# Proteome of human MRC-5 lung fibroblasts 24 hours after ChAdOx1 nCoV-19 infection [1-328 of 5919]

ChAdOx1 nCoV-19 is a replication-defective chimpanzee adenovirus vector, with its E1 and E3 regions deleted, that delivers a SARS-CoV-2 spike glycoprotein gene under a CMV promoter. Confluent MRC-5 fetal lung fibroblasts were infected at 10 infectious units per cell and harvested 24 hours later. Proteins were quantified by tandem mass tag labelling.

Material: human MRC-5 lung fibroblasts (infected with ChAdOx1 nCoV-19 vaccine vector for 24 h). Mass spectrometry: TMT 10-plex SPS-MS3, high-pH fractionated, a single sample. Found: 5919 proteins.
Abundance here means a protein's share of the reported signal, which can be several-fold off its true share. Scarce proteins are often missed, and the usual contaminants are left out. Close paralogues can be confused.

AHNAK Neuroblast differentiation-associated protein AHNAK | 1.4%
MYH9 Myosin-9 | 1.2%
FLNA Filamin-A | 0.78%
VIM Vimentin | 0.74%
ACTA2 Actin, aortic smooth muscle | 0.72%
FLNC Filamin-C | 0.59%
TLN1 Talin-1 | 0.51%
DYNC1H1 Cytoplasmic dynein 1 heavy chain 1 | 0.48%
VCL Vinculin | 0.46%
PLEC Plectin | 0.46%
PKM Pyruvate kinase PKM | 0.42%
TUBB Tubulin beta chain | 0.4%
HSPA5 Endoplasmic reticulum chaperone BiP | 0.4%
EEF1A1 Elongation factor 1-alpha 1 | 0.38%
GAPDH Glyceraldehyde-3-phosphate dehydrogenase | 0.37%
HSP90AB1 Heat shock protein HSP 90-beta | 0.36%
MSN Moesin | 0.33%
ACTN4 Alpha-actinin-4 | 0.32%
EEF2 Elongation factor 2 | 0.31%
ANXA2 Annexin A2 | 0.31%
RRBP1 Ribosome-binding protein 1 | 0.29%
ANXA6 Annexin A6 | 0.28%
TAGLN Transgelin | 0.28%
HSPA8 Heat shock cognate 71 kDa protein | 0.27%
SPTAN1 Spectrin alpha chain, non-erythrocytic 1 | 0.27%
CFL1 Cofilin-1 | 0.27%
ENO1 Alpha-enolase | 0.25%
PRKDC DNA-dependent protein kinase catalytic subunit | 0.25%
P4HB Protein disulfide-isomerase | 0.24%
ACTN1 Alpha-actinin-1 | 0.24%
MYOF Myoferlin | 0.24%
ANXA5 Annexin A5 | 0.23%
PPIA Peptidyl-prolyl cis-trans isomerase A | 0.22%
HSP90B1 Endoplasmin | 0.22%
YWHAZ 14-3-3 protein zeta/delta | 0.21%
CALR Calreticulin | 0.21%
VCP Transitional endoplasmic reticulum ATPase | 0.21%
SPTBN1 Spectrin beta chain, non-erythrocytic 1 | 0.2%
MAP1B Microtubule-associated protein 1B | 0.19%
IQGAP1 Ras GTPase-activating-like protein IQGAP1 | 0.19%
CKAP4 Cytoskeleton-associated protein 4 | 0.19%
LRP1 Prolow-density lipoprotein receptor-related protein 1 | 0.18%
PGK1 Phosphoglycerate kinase 1 | 0.18%
FLNB Filamin-B | 0.18%
COL6A3 Collagen alpha-3(VI) chain | 0.18%
PRDX6 Peroxiredoxin-6 | 0.18%
CALD1 Caldesmon | 0.18%
FKBP10 Peptidyl-prolyl cis-trans isomerase FKBP10 | 0.17%
HDLBP Vigilin | 0.17%
ACLY ATP-citrate synthase | 0.17%
LMNA Prelamin-A/C | 0.16%
CANX Calnexin | 0.16%
FASN Fatty acid synthase | 0.16%
HSP90AA1 Heat shock protein HSP 90-alpha | 0.16%
COL12A1 Collagen alpha-1(XII) chain | 0.16%
GCN1 Stalled ribosome sensor GCN1 | 0.16%
COPA Coatomer subunit alpha | 0.15%
NES Nestin | 0.15%
CAP1 Adenylyl cyclase-associated protein 1 | 0.15%
HSPA9 Stress-70 protein, mitochondrial | 0.15%
CALU Calumenin | 0.15%
PRDX1 Peroxiredoxin-1 | 0.14%
COL1A1 Collagen alpha-1(I) chain | 0.14%
UBR4 E3 ubiquitin-protein ligase UBR4 | 0.14%
EPRS1 Bifunctional glutamate/proline--tRNA ligase | 0.14%
EEA1 Early endosome antigen 1 | 0.14%
YWHAE 14-3-3 protein epsilon | 0.14%
STIP1 Stress-induced-phosphoprotein 1 | 0.14%
MYH10 Myosin-10 | 0.14%
TAGLN2 Transgelin-2 | 0.14%
G6PD Glucose-6-phosphate 1-dehydrogenase | 0.14%
MVP Major vault protein | 0.13%
KTN1 Kinectin | 0.13%
LGALS1 Galectin-1 | 0.13%
LDHA L-lactate dehydrogenase A chain | 0.13%
EIF4A1 Eukaryotic initiation factor 4A-I | 0.13%
EIF4G1 Eukaryotic translation initiation factor 4 gamma 1 | 0.13%
SEPTIN11 Septin-11 | 0.13%
HNRNPM Heterogeneous nuclear ribonucleoprotein M | 0.13%
MYLK Myosin light chain kinase, smooth muscle | 0.13%
PDIA4 Protein disulfide-isomerase A4 | 0.13%
ANXA1 Annexin A1 | 0.13%
UTRN Utrophin | 0.13%
GOLGA4 Golgin subfamily A member 4 | 0.12%
CCT5 T-complex protein 1 subunit epsilon | 0.12%
FN1 Fibronectin | 0.12%
CCT8 T-complex protein 1 subunit theta | 0.12%
EHD2 EH domain-containing protein 2 | 0.12%
HSPA4 Heat shock 70 kDa protein 4 | 0.12%
HSPB1 Heat shock protein beta-1 | 0.12%
NCL Nucleolin | 0.12%
SYNE1 Nesprin-1 | 0.12%
RPS27A Ubiquitin-ribosomal protein eS31 fusion protein | 0.12%
GDI2 Rab GDP dissociation inhibitor beta | 0.12%
IGF2R Cation-independent mannose-6-phosphate receptor | 0.12%
ATP2A2 Sarcoplasmic/endoplasmic reticulum calcium ATPase 2 | 0.12%
THBS1 Thrombospondin-1 | 0.11%
PDIA3 Protein disulfide-isomerase A3 | 0.11%
CNN3 Calponin-3 | 0.11%
ALDOA Fructose-bisphosphate aldolase A | 0.11%
NPM1 Nucleophosmin | 0.11%
HNRNPU Heterogeneous nuclear ribonucleoprotein U | 0.11%
KIF5B Kinesin-1 heavy chain | 0.11%
ATP5F1A ATP synthase F(1) complex subunit alpha, mitochondrial | 0.11%
TNC Tenascin | 0.11%
EEF1G Elongation factor 1-gamma | 0.11%
GSN Gelsolin | 0.11%
UBA1 Ubiquitin-like modifier-activating enzyme 1 | 0.11%
CORO1C Coronin-1C | 0.11%
RAI14 Ankycorbin | 0.11%
COL1A2 Collagen alpha-2(I) chain | 0.11%
PLIN3 Perilipin-3 | 0.11%
CCT3 T-complex protein 1 subunit gamma | 0.11%
XRCC6 X-ray repair cross-complementing protein 6 | 0.1%
COPB2 Coatomer subunit beta' | 0.1%
UCHL1 Ubiquitin carboxyl-terminal hydrolase isozyme L1 | 0.1%
TALDO1 Transaldolase | 0.1%
IPO5 Importin-5 | 0.1%
COPB1 Coatomer subunit beta | 0.1%
MYO1C Unconventional myosin-Ic | 0.1%
UACA Uveal autoantigen with coiled-coil domains and ankyrin repeats | 0.1%
GOLGB1 Golgin subfamily B member 1 | 0.1%
RPL4 Large ribosomal subunit protein uL4 | 0.1%
SYNCRIP Heterogeneous nuclear ribonucleoprotein Q | 0.1%
PRPF8 Pre-mRNA-processing-splicing factor 8 | 0.099%
LASP1 LIM and SH3 domain protein 1 | 0.099%
BCAP31 B-cell receptor-associated protein 31 | 0.099%
PFKP ATP-dependent 6-phosphofructokinase, platelet type | 0.098%
TKT Transketolase | 0.098%
RPS2 Small ribosomal subunit protein uS5 | 0.097%
LRPPRC Leucine-rich PPR motif-containing protein, mitochondrial | 0.097%
PPP2R1A Serine/threonine-protein phosphatase 2A 65 kDa regulatory subunit A alpha isoform | 0.097%
PALM2AKAP2 PALM2-AKAP2 fusion protein | 0.096%
ATP5F1B ATP synthase F(1) complex subunit beta, mitochondrial | 0.096%
NPEPPS Puromycin-sensitive aminopeptidase | 0.096%
PLS3 Plastin-3 | 0.095%
CD44 CD44 antigen | 0.095%
RANBP2 E3 SUMO-protein ligase RanBP2 | 0.094%
CCT2 T-complex protein 1 subunit beta | 0.094%
CKAP5 Cytoskeleton-associated protein 5 | 0.094%
TUBB6 Tubulin beta-6 chain | 0.094%
RPS3 Small ribosomal subunit protein uS3 | 0.094%
SND1 Staphylococcal nuclease domain-containing protein 1 | 0.093%
GFPT1 Glutamine--fructose-6-phosphate aminotransferase [isomerizing] 1 | 0.093%
PGAM1 Phosphoglycerate mutase 1 | 0.093%
RPS3A Small ribosomal subunit protein eS1 | 0.092%
ATP2B4 Plasma membrane calcium-transporting ATPase 4 | 0.092%
HSPD1 60 kDa heat shock protein, mitochondrial | 0.091%
ASPH Aspartyl/asparaginyl beta-hydroxylase | 0.091%
PSMD2 26S proteasome non-ATPase regulatory subunit 2 | 0.091%
AP2B1 AP-2 complex subunit beta | 0.09%
TXNRD1 Thioredoxin reductase 1, cytoplasmic | 0.09%
HNRNPA2B1 Heterogeneous nuclear ribonucleoproteins A2/B1 | 0.089%
RPL5 Large ribosomal subunit protein uL18 | 0.089%
PABPC1 Polyadenylate-binding protein 1 | 0.089%
ITGB1 Integrin beta-1 | 0.089%
UGGT1 UDP-glucose:glycoprotein glucosyltransferase 1 | 0.088%
CAPN2 Calpain-2 catalytic subunit | 0.088%
AP2A1 AP-2 complex subunit alpha-1 | 0.088%
CTNNA1 Catenin alpha-1 | 0.088%
PFN1 Profilin-1 | 0.088%
HUWE1 E3 ubiquitin-protein ligase HUWE1 | 0.087%
PSMC3 26S proteasome regulatory subunit 6A | 0.087%
CAND1 Cullin-associated NEDD8-dissociated protein 1 | 0.087%
CAVIN1 Caveolae-associated protein 1 | 0.086%
SSB Lupus La protein | 0.086%
AARS1 Alanine--tRNA ligase, cytoplasmic | 0.086%
KPNB1 Importin subunit beta-1 | 0.086%
PYGB Glycogen phosphorylase, brain form | 0.086%
TPI1 Triosephosphate isomerase | 0.085%
RPL3 Large ribosomal subunit protein uL3 | 0.085%
PDCD6IP Programmed cell death 6-interacting protein | 0.084%
CLIP1 CAP-Gly domain-containing linker protein 1 | 0.084%
PPIB Peptidyl-prolyl cis-trans isomerase B | 0.084%
RPS10 Small ribosomal subunit protein eS10 | 0.083%
HSPH1 Heat shock protein 105 kDa | 0.083%
MDH2 Malate dehydrogenase, mitochondrial | 0.083%
ACTR3 Actin-related protein 3 | 0.082%
FSCN1 Fascin | 0.082%
TPR Nucleoprotein TPR | 0.082%
CLIC4 Chloride intracellular channel protein 4 | 0.082%
DNAJC13 DnaJ homolog subfamily C member 13 | 0.082%
YWHAQ 14-3-3 protein theta | 0.081%
NIBAN2 Protein Niban 2 | 0.081%
NEXN Nexilin | 0.081%
AP3D1 AP-3 complex subunit delta-1 | 0.081%
GLG1 Golgi apparatus protein 1 | 0.08%
HK1 Hexokinase-1 | 0.08%
CTNND1 Catenin delta-1 | 0.08%
COPG1 Coatomer subunit gamma-1 | 0.08%
TRIO Triple functional domain protein | 0.079%
LMOD1 Leiomodin-1 | 0.079%
RARS1 Arginine--tRNA ligase, cytoplasmic | 0.079%
CCT4 T-complex protein 1 subunit delta | 0.078%
STAT1 Signal transducer and activator of transcription 1-alpha/beta | 0.077%
ROCK2 Rho-associated protein kinase 2 | 0.077%
GANAB Neutral alpha-glucosidase AB | 0.077%
ATP1A1 Sodium/potassium-transporting ATPase subunit alpha-1 | 0.077%
PSMD1 26S proteasome non-ATPase regulatory subunit 1 | 0.076%
PSMC1 26S proteasome regulatory subunit 4 | 0.076%
SERPINH1 Serpin H1 | 0.076%
GARS1 Glycine--tRNA ligase | 0.076%
RTCB RNA-splicing ligase RtcB homolog | 0.076%
PGD 6-phosphogluconate dehydrogenase, decarboxylating | 0.075%
USP9X Ubiquitin carboxyl-terminal hydrolase 9X | 0.075%
LARS1 Leucine--tRNA ligase, cytoplasmic | 0.075%
RPLP0 Large ribosomal subunit protein uL10 | 0.075%
DHX9 ATP-dependent RNA helicase A | 0.074%
COTL1 Coactosin-like protein | 0.074%
CTTN Src substrate cortactin | 0.074%
CTSD Cathepsin D | 0.073%
SVIL Supervillin | 0.073%
RPS4X Small ribosomal subunit protein eS4, X isoform | 0.072%
PDE5A cGMP-specific 3',5'-cyclic phosphodiesterase | 0.072%
IARS1 Isoleucine--tRNA ligase, cytoplasmic | 0.072%
DDX1 ATP-dependent RNA helicase DDX1 | 0.072%
PPP1R12A Protein phosphatase 1 regulatory subunit 12A | 0.072%
YWHAH 14-3-3 protein eta | 0.072%
FHL2 Four and a half LIM domains protein 2 | 0.071%
TLN2 Talin-2 | 0.071%
IMMT MICOS complex subunit MIC60 | 0.071%
CCT7 T-complex protein 1 subunit eta | 0.071%
CAPN1 Calpain-1 catalytic subunit | 0.071%
PARP1 Poly [ADP-ribose] polymerase 1 | 0.07%
PSMC2 26S proteasome regulatory subunit 7 | 0.07%
EIF3CL Eukaryotic translation initiation factor 3 subunit C-like protein | 0.07%
CLIC1 Chloride intracellular channel protein 1 | 0.069%
FERMT2 Fermitin family homolog 2 | 0.069%
ADH5 Alcohol dehydrogenase class-3 | 0.069%
AP3B1 AP-3 complex subunit beta-1 | 0.069%
VARS1 Valine--tRNA ligase | 0.069%
RTN4 Reticulon-4 | 0.069%
EIF5B Eukaryotic translation initiation factor 5B | 0.069%
BASP1 Brain acid soluble protein 1 | 0.069%
GOLGA3 Golgin subfamily A member 3 | 0.069%
SNRNP200 U5 small nuclear ribonucleoprotein 200 kDa helicase | 0.069%
GSTO1 Glutathione S-transferase omega-1 | 0.068%
HMGB1 High mobility group protein B1 | 0.068%
ASCC3 Activating signal cointegrator 1 complex subunit 3 | 0.068%
YWHAB 14-3-3 protein beta/alpha | 0.068%
HADHB Trifunctional enzyme subunit beta, mitochondrial | 0.068%
SEPTIN2 Septin-2 | 0.068%
RPL10 Large ribosomal subunit protein uL16 | 0.067%
RPN1 Dolichyl-diphosphooligosaccharide--protein glycosyltransferase subunit 1 | 0.067%
ITGA1 Integrin alpha-1 | 0.067%
MDH1 Malate dehydrogenase, cytoplasmic | 0.066%
SEC23A Protein transport protein Sec23A | 0.066%
TRIM28 Transcription intermediary factor 1-beta | 0.066%
RCN1 Reticulocalbin-1 | 0.066%
ITGA2 Integrin alpha-2 | 0.065%
RPL6 Large ribosomal subunit protein eL6 | 0.065%
NUDC Nuclear migration protein nudC | 0.065%
RPL7A Large ribosomal subunit protein eL8 | 0.065%
CYFIP1 Cytoplasmic FMR1-interacting protein 1 | 0.065%
PCBP1 Poly(rC)-binding protein 1 | 0.065%
USO1 General vesicular transport factor p115 | 0.065%
ZYX Zyxin | 0.064%
SCP2 Sterol carrier protein 2 | 0.064%
DBN1 Drebrin | 0.064%
TPM4 Tropomyosin alpha-4 chain | 0.064%
TPP2 Tripeptidyl-peptidase 2 | 0.064%
PA2G4 Proliferation-associated protein 2G4 | 0.064%
CSDE1 Cold shock domain-containing protein E1 | 0.064%
ACO1 Cytoplasmic aconitate hydratase | 0.063%
ATIC Bifunctional purine biosynthesis protein ATIC | 0.063%
PPA1 Inorganic pyrophosphatase | 0.063%
UBA6 Ubiquitin-like modifier-activating enzyme 6 | 0.063%
CDC42BPB Serine/threonine-protein kinase MRCK beta | 0.063%
EIF4G2 Eukaryotic translation initiation factor 4 gamma 2 | 0.063%
XRCC5 X-ray repair cross-complementing protein 5 | 0.063%
HNRNPK Heterogeneous nuclear ribonucleoprotein K | 0.062%
H2BC21 Histone H2B type 2-E | 0.062%
GBF1 Golgi-specific brefeldin A-resistance guanine nucleotide exchange factor 1 | 0.062%
ESYT1 Extended synaptotagmin-1 | 0.062%
SKIC3 Superkiller complex protein 3 | 0.062%
TOP2B DNA topoisomerase 2-beta | 0.062%
SLC25A6 ADP/ATP translocase 3 | 0.062%
MYO1B Unconventional myosin-Ib | 0.062%
TARS1 Threonine--tRNA ligase 1, cytoplasmic | 0.061%
LIMA1 LIM domain and actin-binding protein 1 | 0.061%
SEPTIN9 Septin-9 | 0.061%
SERBP1 SERPINE1 mRNA-binding protein 1 | 0.061%
RPL13A Large ribosomal subunit protein uL13 | 0.061%
PSMD12 26S proteasome non-ATPase regulatory subunit 12 | 0.061%
ARHGDIA Rho GDP-dissociation inhibitor 1 | 0.061%
PSMD3 26S proteasome non-ATPase regulatory subunit 3 | 0.06%
IMPDH2 Inosine-5'-monophosphate dehydrogenase 2 | 0.06%
PDIA6 Protein disulfide-isomerase A6 | 0.06%
IDH1 Isocitrate dehydrogenase [NADP] cytoplasmic | 0.06%
GSTP1 Glutathione S-transferase P | 0.06%
NSF Vesicle-fusing ATPase | 0.06%
SRRM2 Serine/arginine repetitive matrix protein 2 | 0.059%
PDLIM1 PDZ and LIM domain protein 1 | 0.059%
GDI1 Rab GDP dissociation inhibitor alpha | 0.059%
YARS1 Tyrosine--tRNA ligase, cytoplasmic | 0.059%
S100A11 Protein S100-A11 | 0.059%
TXNDC5 Thioredoxin domain-containing protein 5 | 0.059%
FLII Protein flightless-1 homolog | 0.058%
DNM2 Dynamin-2 | 0.058%
GSPT1 Eukaryotic peptide chain release factor GTP-binding subunit ERF3A | 0.058%
DARS1 Aspartate--tRNA ligase, cytoplasmic | 0.058%
CAV1 Caveolin-1 | 0.058%
NUMA1 Nuclear mitotic apparatus protein 1 | 0.058%
TNKS1BP1 182 kDa tankyrase-1-binding protein | 0.058%
NONO Non-POU domain-containing octamer-binding protein | 0.058%
ST13 Hsc70-interacting protein | 0.058%
P4HA1 Prolyl 4-hydroxylase subunit alpha-1 | 0.058%
IPO7 Importin-7 | 0.057%
PITRM1 Presequence protease, mitochondrial | 0.057%
TXN Thioredoxin | 0.057%
SFPQ Splicing factor, proline- and glutamine-rich | 0.057%
CCT6A T-complex protein 1 subunit zeta | 0.057%
CSRP1 Cysteine and glycine-rich protein 1 | 0.057%
TCP1 T-complex protein 1 subunit alpha | 0.057%
HSD17B4 Peroxisomal multifunctional enzyme type 2 | 0.057%
SF3B1 Splicing factor 3B subunit 1 | 0.057%
S100A6 Protein S100-A6 | 0.057%
LUZP1 Leucine zipper protein 1 | 0.056%
RPS19 Small ribosomal subunit protein eS19 | 0.056%
TUFM Elongation factor Tu, mitochondrial | 0.056%
PALLD Palladin | 0.056%
SEC24D Protein transport protein Sec24D | 0.056%
ARF4 ADP-ribosylation factor 4 | 0.056%
LMAN1 Protein ERGIC-53 | 0.055%
DOCK7 Dedicator of cytokinesis protein 7 | 0.055%
CAD Multifunctional protein CAD | 0.055%
RPL10A Large ribosomal subunit protein uL1 | 0.055%
CEP170 Centrosomal protein of 170 kDa | 0.055%

Fibroblast hallmarks dominate: myosin-9, filamins, vimentin, smooth-muscle actin, transgelin and collagen VI. The ER chaperone BiP (HSPA5) ranks among the most abundant proteins, alongside protein disulfide-isomerase, calreticulin and endoplasmin. This is consistent with the heavy load on the secretory pathway in a collagen-producing cell that is also expressing a viral glycoprotein.